Ribonuclease H2 subunit C, putative (PF3D7_0915200) in Plasmodium falciparum

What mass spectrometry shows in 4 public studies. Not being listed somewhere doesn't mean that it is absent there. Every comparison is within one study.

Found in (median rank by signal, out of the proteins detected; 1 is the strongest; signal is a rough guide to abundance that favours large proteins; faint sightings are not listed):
- stage V gametocytes; no. 1100 of 2300 (1 study)
- cultured cells; no. 2300 of 3900 (2 studies, 2100 to 2400)
- asexual blood stage (Plasmodium falciparum with Homo sapiens); no. 3400 of 5900 (1 study)

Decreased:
- GID1 knockout vs wild type [Plasmodium falciparum parasites in cultured human red blood cells, whole cell lysate]: 2.1-fold (n=5)
- GID2 knockout vs wild type [Plasmodium falciparum parasites in cultured human red blood cells, whole cell lysate]: 2.8-fold (n=5)
- DPL deletion vs wild type, day 6 [Plasmodium falciparum IGP2 gametocytes in cultured human red blood cells]: 2.4-fold (n=4)
- DPL deletion vs wild type, day 9 [Plasmodium falciparum IGP2 gametocytes in cultured human red blood cells]: 3.2-fold (n=4)
- DPL deletion vs wild type, day 12 [Plasmodium falciparum IGP2 gametocytes in cultured human red blood cells]: 11-fold (n=4)